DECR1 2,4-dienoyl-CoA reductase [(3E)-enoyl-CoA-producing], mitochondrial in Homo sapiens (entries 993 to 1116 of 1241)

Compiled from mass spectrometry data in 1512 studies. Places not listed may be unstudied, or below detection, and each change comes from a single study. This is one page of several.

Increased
human A1847 ovarian cancer cells; thalidomide-degrader-resistant vs parental: 1.6x (n=4)
human A549 lung adenocarcinoma cells pre-treated with interferon alpha; RTCB knockout vs non-targeting control, both pre-treated with interferon alpha: 1.6x (n=4)
human A549 lung adenocarcinoma cells; dexamethasone (1 µM, 48 h) vs untreated: 1.6x (n=4)
sorted CD14++CD16- classical blood monocytes of adults; ARDS vs healthy control: 2x (n=4)
human bone marrow-derived mesenchymal stromal cells expanded in culture; adipogenic differentiation (14 days) vs undifferentiated: 2x (n=5)
cortical neurons differentiated from human induced pluripotent stem cells vs neural progenitor cells differentiated from human induced pluripotent stem cells; neurons vs neural progenitor cells: 2.1x (n=6)
10-week cortical organoids differentiated from human induced pluripotent stem cells vs human induced pluripotent stem cells (UCLiOO017-A-1 line); cortical organoids (IDMA medium) vs undifferentiated iPSCs: 2.5x (n=3)
10-week cortical organoids differentiated from human induced pluripotent stem cells vs human induced pluripotent stem cells (UCLiOO017-A-1 line); cortical organoids (BrainPhys medium) vs undifferentiated iPSCs: 3.2x (n=3)
human Daoy medulloblastoma cells; LIN28B siRNA vs non-targeting control siRNA: 1.7x (n=3)
normal human dermal fibroblasts cultured in vitro; conversion into adipocyte-like cells vs non-converted fibroblasts: 1.8x (n=6)
human neocortex-derived neuroepithelial stem cell cultures; 30 days of differentiation vs undifferentiated stem cells: 2.7x (n=3)
human neocortex-derived neuroepithelial stem cell cultures; 60 days of differentiation vs undifferentiated stem cells: 3.9x (n=3)
human neocortex-derived neuroepithelial stem cell cultures; 90 days of differentiation vs undifferentiated stem cells: 3.9x (n=3)
human neocortex-derived neuroepithelial stem cell cultures; 120 days of differentiation vs undifferentiated stem cells: 4.4x (n=2)
adipocytes differentiated in culture from stromal vascular fraction cells of human subcutaneous adipose tissue; rosiglitazone vs solvent control: 18x (n=7)
embryoid bodies differentiated from human HS980 embryonic stem cells vs human HS980 embryonic stem cells; embryoid body differentiation vs undifferentiated stem cells: 1.4x (n=3)
esophageal biopsies from humans; Barrett's esophagus vs normal esophagus: 2.2x (n=5)
human EW-1 Ewing sarcoma cells with doxycycline-inducible EWSR1-FLI1 shRNA; doxycycline-induced EWSR1-FLI1 knockdown vs untreated: 2.1x (n=3)
human EW-3 Ewing sarcoma cells with doxycycline-inducible EWSR1-ERG shRNA; doxycycline-induced EWSR1-ERG knockdown vs untreated: 1.6x (n=3)
human EW-7 Ewing sarcoma cells with doxycycline-inducible EWSR1-FLI1 shRNA; doxycycline-induced EWSR1-FLI1 knockdown vs untreated: 1.6x (n=3)
human GSC456 glioblastoma stem cells; YRDC knockdown vs control knockdown, both in high threonine medium: 1.3x (n=4)
human HaCaT keratinocyte cell line; conditioned medium from UVA-irradiated NHEK vs from non-irradiated NHEK: 1.6x (n=7)
human HCC827 lung adenocarcinoma cells; gefitinib-resistant HCC827/GR vs parental HCC827: 5.2x (n=3)
human HCT116 colorectal cancer cells; miR-195-5p mimic vs negative control mimic: 1.6x (n=3)
human HCT116 colorectal cancer cells; miR-497-5p mimic vs negative control mimic: 1.7x (n=3)
human HCT116 colorectal cancer cells; CSC-enriched spheroids in serum-free 3D culture vs adherent parental cells in serum-containing medium: 1.6x (n=3)
human HEK293 cells; MRPS27 knockout vs wild type: 1.7x (n=4)
CD34-positive hematopoietic stem cells from mobilized peripheral blood of healthy donors, expanded in vitro; 14 days on 3D PDMS scaffolds vs day 0: 1.5x (n=4)
human hematopoietic stem cells cultured ex vivo; day 11 vs day 7 of culture: 2.2x (n=4)
human induced pluripotent stem cells undergoing hepatogenic differentiation; day 12 of hepatogenic differentiation vs day 0 undifferentiated: 2.7x (n=4)
human induced pluripotent stem cells undergoing hepatogenic differentiation; day 12 of HC3X differentiation vs day 0 undifferentiated: 4.6x (n=4)
human induced pluripotent stem cells undergoing hepatogenic differentiation; day 20 of HC3X differentiation vs day 0 undifferentiated: 5.9x (n=4)
human HL-60 acute myeloid leukemia cells; venetoclax-azacitidine resistant subline vs parental: 2x (n=4)
human HL-60 clone 15 cells; sodium butyrate (0.5 mM, 5 days) vs undifferentiated: 2.2x (n=4)
human HL-60 clone 15 cells; sodium butyrate plus IL-5 (5 days) vs undifferentiated: 2.2x (n=4)
human HMC3 microglial cells; Torin2 (24 h) vs DMSO: 1.7x (n=3)
human HT-1080 cells; PSTK knockout vs wild type, both treated with BSO: 1.7x (n=5)
human imBMEP-A immortalized bone marrow erythroid progenitor cells; day 7 vs day 0 of differentiation: 2.7x (n=8)
NP-40-soluble fraction of human IMR90 lung fibroblasts; replicative senescent vs proliferative, both ATP-supplemented: 1.6x (n=4)
proliferative early-passage human IMR90 lung fibroblasts; Inflachromene (5 days) vs untreated: 1.7x (n=3)
induced hepatocytes differentiated from human iPSCs in culture vs human induced pluripotent stem cells; induced hepatocytes vs iPSCs, both control: 4.8x (n=5)
human hiPSC-derived Ngn2-induced neurons vs human hiPSCs; Ngn2-induced neurons (18 days) vs hiPSCs: 2.8x (n=2)
H9 human embryonic stem cells differentiating into induced neurons by NGN2 induction; day 2 vs day 0 of neuronal differentiation: 1.4x (n=2)
H9 human embryonic stem cells differentiating into induced neurons by NGN2 induction; day 4 vs day 0 of neuronal differentiation: 1.9x (n=2)
H9 human embryonic stem cells differentiating into induced neurons by NGN2 induction; day 6 vs day 0 of neuronal differentiation: 2.1x (n=2)
H9 human embryonic stem cells differentiating into induced neurons by NGN2 induction; day 8 vs day 0 of neuronal differentiation: 2.5x (n=2); this study has 2 more such comparisons
human iPSC-derived NGN2-induced glial-free excitatory neurons (igNeurons) differentiated from iPSCs; 9 days of differentiation vs undifferentiated iPSCs: 2.8x (n=3)
human iPSC-derived NGN2-induced glial-free excitatory neurons (igNeurons) differentiated from iPSCs; day 40 neurons vs undifferentiated iPSCs: 3.5x (n=3)
human iPSC-derived cells carrying doxycycline-inducible NGN2, cultured feeder-free; day 7 of neuronal induction vs undifferentiated iPSCs: 2.2x (n=3)
human iPSC-derived cells carrying doxycycline-inducible NGN2, cultured feeder-free; day 14 of neuronal induction vs undifferentiated iPSCs: 2.7x (n=3)
infrarenal abdominal aorta tissue from human adults; aneurysm tissue without thrombus vs control aorta: 2x (n=5)
human iPSC-derived cardiomyocytes; day 60 vs day 5 of maturation, wild type: 21x (n=3)
human iPSC-derived cardiomyocytes; day 60 vs day 5 of maturation, cTnC D65A mutant: 4.7x (n=3)
human iPSC-derived endothelial cells vs human induced pluripotent stem cells; iPSC-derived endothelial cells (day 21) vs undifferentiated iPSCs: 4x (n=3)
human induced pluripotent stem cells differentiated into keratinocytes in culture; day 17 of differentiation vs day 0: 2.1x (n=5)
human NGN3-inducible iPSC-derived neurons (NGN3m line) differentiated in culture; day 3 vs day 0 of doxycycline-induced NGN3 differentiation: 1.7x (n=3)
human NGN3-inducible iPSC-derived neurons (NGN3m line) differentiated in culture; day 5 vs day 0 of doxycycline-induced NGN3 differentiation: 3.4x (n=3)
human NGN3-inducible iPSC-derived neurons (NGN3m line) differentiated in culture; day 5 vs day 3 of doxycycline-induced NGN3 differentiation: 1.9x (n=3)
human Ff-I01 iPSCs differentiated into hepatocyte-like cells in 2D culture; day 7 of differentiation vs day 0 iPSCs: 1.7x (n=3)
human Ff-I01 iPSCs differentiated into hepatocyte-like cells in 2D culture; day 9 of differentiation vs day 0 iPSCs: 2x (n=3)
human Ff-I01 iPSCs differentiated into hepatocyte-like cells in 2D culture; day 11 of differentiation vs day 0 iPSCs: 3.2x (n=3)
human Ff-I01 iPSCs differentiated into hepatocyte-like cells in 2D culture; day 13 of differentiation vs day 0 iPSCs: 5.8x (n=3); this study has 2 more such comparisons
human jejunal enteroids derived from adult stem cells; basal-out suspension culture vs Matrigel culture, both in differentiation medium for 6 days: 2.2x (n=4)
human jejunal enteroids derived from adult stem cells; apical-out suspension culture vs Matrigel culture, both in differentiation medium for 6 days: 3.1x (n=4)
human K562 cells with SNORD127 gene inactivated; PMA vs untreated, in SNORD127-inactivated cells: 1.9x (n=3)
human K562 cells with SNORD98 gene inactivated; PMA vs untreated, in SNORD98-inactivated cells: 1.7x (n=4)
human K562 cells with SNORD91A gene inactivated; PMA vs untreated, in SNORD91A-inactivated cells: 2.2x (n=4)
immortalized human KM155C25 skeletal muscle satellite cells; differentiation day 1 (24 h) vs proliferating myoblasts (day -1): 1.4x (n=3)
immortalized human KM155C25 skeletal muscle satellite cells; differentiation day 2 (48 h) vs proliferating myoblasts (day -1): 1.4x (n=3)
immortalized human KM155C25 skeletal muscle satellite cells; differentiation day 3 (72 h) vs proliferating myoblasts (day -1): 1.5x (n=3)
immortalized human KM155C25 skeletal muscle satellite cells; differentiation day 4 (96 h) vs proliferating myoblasts (day -1): 1.5x (n=3)
fresh-frozen tumour tissue from patients with liver or bile duct cancers; hepatocellular carcinoma vs intrahepatic cholangiocarcinoma on normal liver: 2.2x (n=6)
human LNCaP prostate cancer cells grown in 2D culture; bicalutamide-resistant vs parental: 2.2x (n=3)
human LNCaP prostate cancer cells grown in 2D culture; apalutamide-resistant vs parental: 3.4x (n=3)
human LNCaP prostate cancer cells grown as 3D organoids in matrix; bicalutamide-resistant vs parental: 2.3x (n=4)
human LNCaP prostate cancer cells grown as 3D organoids in matrix; apalutamide-resistant vs parental: 3.2x (n=4)
human LNCaP cells; compound T (48 h) vs DMSO: 1.7x (n=3)
human LUHMES cells differentiated towards neurons in culture; day 15 of differentiation vs day 0, wild type: 4x (n=3)
monocyte-derived myeloid cells from healthy human blood donors vs monocytes from healthy human blood donors; M1 macrophages vs monocytes: 1.7x (n=3)
human MCF7 breast cancer cells; long-term estrogen-deprived (LTED) vs parental, both serum-starved and unstimulated: 1.9x (n=3)
human MCF7 breast cancer cells; long-term estrogen-deprived (LTED) cells in their own estrogen-free medium vs parental cells in normal medium: 2.1x (n=3)
human MCF7 breast cancer cells; long-term estrogen deprivation vs parental regular medium: 2.4x (n=3)
human MDA-MB-231 breast cancer cells; palbociclib (7 days) vs DMSO, in serum-containing medium: 2.1x (n=2)
human MDA-MB-231 breast cancer cells; palbociclib (7 days) vs DMSO, serum-free medium for the last 24 h: 1.9x (n=3)
human MDA-MB-231 triple-negative breast cancer cells; radioresistant vs parental (radiosensitive): 2x (n=3)
human MHH-ES-1 Ewing sarcoma cells with doxycycline-inducible EWSR1-FLI1 shRNA; doxycycline-induced EWSR1-FLI1 knockdown vs untreated: 2x (n=3)
human MM.1S multiple myeloma cells; E14 (1 µM, 18 h) vs DMSO: 1.7x (n=4)
human MO3.13 oligodendroglial cell line; PMA (96 h) vs untreated: 1.6x (n=3)
human MO3.13 oligodendroglial cell line; PMA vs untreated: 1.5x (n=3)
human MOLM-14 acute myeloid leukemia cells; 100 nM crenolanib vs DMSO control: 1.3x (n=3)
human MOLM-14 acute myeloid leukemia cells; crenolanib plus HPI-1 combination vs DMSO control: 1.3x (n=3)
surface proteins of human monocyte-derived macrophages differentiated in culture from CD14+ blood monocytes; interferon gamma (M1 polarisation) vs M-CSF-only control: 2.3x (n=2)
surface proteins of human monocyte-derived macrophages differentiated in culture from CD14+ blood monocytes; interleukin-4 (M2a polarisation) vs M-CSF-only control: 2x (n=2)
primary human myotubes differentiated in culture from skeletal muscle myoblasts in serum-free medium; day 10 vs day 1 of differentiation, with IGF1: 1.7x (n=4)
conditioned medium of immortalized Duchenne muscular dystrophy human myotubes; SETDB1 knockdown vs control siRNA, both with TGFb1: quantified only in siSETDB1 + TGFb (n=3)
neural progenitor cells differentiated from human induced pluripotent stem cells vs human induced pluripotent stem cells; neural progenitor cells vs pluripotent stem cells: 2.1x (n=6)
3D neural stem cell spheroids derived from human SBAD2 iPSCs by neural induction vs human SBAD2 induced pluripotent stem cells; day 21 neural stem cells vs day 0 iPSCs: 1.9x (n=5)
human high-grade serous ovarian cancer cells; MEK inhibitor (72 h) vs DMSO: 1.6x (n=3)
human PANC-1 pancreatic cancer cells; RMC-7977 (168 h) vs DMSO: 1.5x (n=3)
pancreatic cells differentiated in vitro from human embryonic stem cell line HUES8; day 59 duct-like organoids vs day 13 pancreatic progenitors: 1.9x (n=3)
human PaTu-8902 pancreatic cancer cells; 500 nM brequinar (7 days) vs DMSO: 1.4x (n=3)
human PaTu-8902 pancreatic cancer cells; 5 uM brequinar (7 days) vs DMSO: 1.5x (n=3)
human PaTu-8988T pancreatic cancer cells; 5 uM brequinar (24 h) vs DMSO: 1.4x (n=3)
human PC3 prostate cancer cells vs human RWPE-1 benign prostate epithelial cells; PC3 prostate cancer cells vs benign RWPE-1 cells, both in MEM: 2.1x (n=3)
human PC3 cells; compound T (48 h) vs DMSO: 1.5x (n=3)
human POE Ewing sarcoma cells with doxycycline-inducible EWSR1-FLI1 shRNA; doxycycline-induced EWSR1-FLI1 knockdown vs untreated: 1.7x (n=3)
human RD-ES Ewing sarcoma cells with doxycycline-inducible EWSR1-FLI1 shRNA; doxycycline-induced EWSR1-FLI1 knockdown vs untreated: 1.5x (n=3)
human ReNcell neural stem cells differentiated into neurons; day 3 vs day 0 of neuronal induction, 2D culture: 1.5x (n=2)
human ReNcell neural stem cells differentiated into neurons; day 8 vs day 0 of neuronal induction, 2D culture: 2.1x (n=2)
human ReNcell neural stem cells differentiated into neurons; day 18 vs day 0 of neuronal induction, 2D culture: 2.7x (n=2)
human ReNcell neural stem cells differentiated into neurons; day 3 vs day 0 of neuronal induction, 3D culture: 1.6x (n=2); this study has 2 more such comparisons
human SH-SY5Y neuroblastoma cells; differentiated vs undifferentiated, wild type: 1.6x (n=3)
human SH-SY5Y neuroblastoma cells; FT671 vs DMSO, undifferentiated: 2.1x (n=3)
human SH-SY5Y neuroblastoma cells; retinoic acid in 10% FBS for 6 days vs undifferentiated: 1.7x (n=3)
human SH-SY5Y neuroblastoma cells; differentiation for 10 days vs undifferentiated, wild type: 2.5x (n=3)
vastus lateralis skeletal muscle of adult men; long-term endurance training vs untrained, in men: 1.6x (n=9)
vastus lateralis skeletal muscle of adult women; long-term endurance training vs untrained, in women: 1.5x (n=8)
skin tape strips from adults with moderate-to-severe atopic dermatitis, abrocitinib arm; abrocitinib 4 weeks vs before treatment, lesional skin: 1.8x (n=11)
human pluripotent stem cells differentiating into cerebral organoids; 8 days vs 0 min of differentiation: 1.3x (n=4)
patient-derived SU-DIPGXIII diffuse midline glioma cells; FB23-2 (8 µM, 24 h) vs DMSO: 1.9x (n=3)
human SW620 colorectal cancer cells; oxaliplatin vs untreated, both with scramble siRNA: 3.5x (n=3)
human SW620 colorectal cancer cells; oxaliplatin vs untreated, both with OGT knockdown: 1.7x (n=3)
human SW620 colorectal adenocarcinoma cells vs human SW480 colorectal adenocarcinoma cells; SW620 vs SW480 cells: 1.6x (n=3)
post-mortem middle temporal lobe grey matter from human donors; early-onset Alzheimer's disease vs age-matched cognitively unimpaired younger controls: 1.9x (n=11)